## Saccharomyces cerevisiae Protein BCK2 (BCK2)

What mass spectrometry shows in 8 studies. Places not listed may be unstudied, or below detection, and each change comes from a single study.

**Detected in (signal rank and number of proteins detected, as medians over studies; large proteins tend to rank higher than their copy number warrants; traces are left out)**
  cultured cells [#2200 of 3500 (3 studies, 1500 to 2300)]

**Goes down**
  Zeocin vs untreated, in wild-type cells [chromatin fraction of alpha-factor G1-arrested Saccharomyces cerevisiae cells]: 1.7x (n=3)
  Zeocin vs untreated, in arp8 deletion cells [whole-cell extract of alpha-factor G1-arrested Saccharomyces cerevisiae cells]: 1.4x (n=3)
  2 h glycerol at 37°C vs glucose, wild type [Saccharomyces cerevisiae BY4741 cells]: 1.6x (n=4)
  desiccated and rehydrated soluble fraction vs total lysate [clarified lysate of Saccharomyces cerevisiae BY4742 cells from log-phase culture]: 2.3x (n=3)

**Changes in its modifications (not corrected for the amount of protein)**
  S208 phosphorylation (P33306): nitrogen starvation vs exponential growth, wild type [Saccharomyces cerevisiae wild-type cells grown in synthetic dextrose complete medium]: 1.5x lower (n=6)
  S348 phosphorylation (P33306): nitrogen starvation vs exponential growth, wild type [Saccharomyces cerevisiae wild-type cells grown in synthetic dextrose complete medium]: 1.5x lower (n=6)
  S38 phosphorylation (P33306): nitrogen starvation vs exponential growth, wild type [Saccharomyces cerevisiae wild-type cells grown in synthetic dextrose complete medium]: 1.8x lower (n=6)
  S382 phosphorylation (P33306): nitrogen starvation vs exponential growth, wild type [Saccharomyces cerevisiae wild-type cells grown in synthetic dextrose complete medium]: 1.8x higher (n=6)
  S430 phosphorylation (P33306): nitrogen starvation vs exponential growth, wild type [Saccharomyces cerevisiae wild-type cells grown in synthetic dextrose complete medium]: 1.7x lower (n=6)
  S435 phosphorylation (P33306): nitrogen starvation vs exponential growth, wild type [Saccharomyces cerevisiae wild-type cells grown in synthetic dextrose complete medium]: 1.7x lower (n=6)
  S488 phosphorylation (P33306): nitrogen starvation vs exponential growth, wild type [Saccharomyces cerevisiae wild-type cells grown in synthetic dextrose complete medium]: 1.6x lower (n=6)
  S713 phosphorylation (P33306): rapamycin for 1 h vs untreated, in npr1 deletion cells [Saccharomyces cerevisiae cells grown in synthetic dextrose complete medium]: 1.7x lower (n=3)
  T432 phosphorylation (P33306): nitrogen starvation vs exponential growth, wild type [Saccharomyces cerevisiae wild-type cells grown in synthetic dextrose complete medium]: 1.9x lower (n=6)
  T718 phosphorylation (P33306): rim15 deletion vs wild type, both treated with rapamycin for 1 h [Saccharomyces cerevisiae cells grown in synthetic dextrose complete medium]: 2.2x lower (n=3)